Ran-specific GTPase-activating protein 1 (YRB1), Saccharomyces cerevisiae

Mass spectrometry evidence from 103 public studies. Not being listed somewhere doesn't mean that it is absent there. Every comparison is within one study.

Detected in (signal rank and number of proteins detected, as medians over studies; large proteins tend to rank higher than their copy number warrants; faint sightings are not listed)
• cultured cells	#430 of 2800 (93 studies, middle half 330 to 610)
• meiotic cells	#630 of 2600 (1 study)
• colonies	#670 of 2500 (1 study)

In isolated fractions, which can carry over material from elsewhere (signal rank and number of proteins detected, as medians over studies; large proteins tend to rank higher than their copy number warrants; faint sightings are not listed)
• cultured cells, cytosol	#210 of 2600 (1 study)
• cultured cells, 78,000 g pellet	#320 of 2800 (1 study)
• cultured cells, 24,000 g pellet	#360 of 3400 (1 study)
• cultured cells, soluble fraction	#360 of 2700 (3 studies, 260 to 440)
• cultured cells, 12,000 g pellet	#420 of 3600 (1 study)
• cultured cells, 6,000 g pellet	#570 of 4000 (1 study)
• cultured cells, 3,000 g pellet	#570 of 3900 (1 study)
• cultured cells, 1,000 g pellet	#610 of 3900 (1 study)
• cultured cells, nucleus	#650 of 3400 (2 studies, 500 to 790)
• cultured cells, insoluble fraction	#760 of 3000 (2 studies, 680 to 830)
• cultured cells, mitochondria	#800 of 2800 (3 studies, 740 to 1000)
• cultured cells, chromatin	#1300 of 4300 (2 studies, 1200 to 1300)

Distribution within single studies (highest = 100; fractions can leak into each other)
• fractions of cultured cells: whole 100, crude membranes 29, ER membranes, Rtn1 immunoisolation 25, carbonate-washed membranes 20
• fractions of cultured cells: 30 kDa filter retentate 100, 50 kDa filter retentate 65, 100 kDa filter retentate 20
• fractions of cultured cells: cytosol 100, 24,000 g pellet 33, 78,000 g pellet 31, 3,000 g pellet 31, down to 1,000 g pellet 28

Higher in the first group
• desiccated and rehydrated soluble fraction vs total lysate [clarified lysate of Saccharomyces cerevisiae BY4742 cells from log-phase culture]: 1.9× (n=3)

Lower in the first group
• tunicamycin (4 h) vs untreated [wild-type Saccharomyces cerevisiae cells grown in SCD medium]: 1.7× (n=4)
• ethanol vs glucose as carbon source, wild type [Saccharomyces cerevisiae cells]: 1.7× (n=4)

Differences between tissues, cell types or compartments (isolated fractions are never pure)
• Elo3-isolated ER membranes vs whole cell lysate [Saccharomyces cerevisiae cells expressing Elo3 bait grown in SCD complete medium]: 3.3× lower (n=3)
• Rtn1-isolated ER membranes vs whole cell lysate [Saccharomyces cerevisiae cells expressing Rtn1 bait grown in SCD complete medium]: 2.6× lower (n=3)

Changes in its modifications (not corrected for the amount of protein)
• S23 phosphorylation (P41920): starvation vs exponential growth [Saccharomyces cerevisiae BY4741 cells]: 3.1× higher (n=2)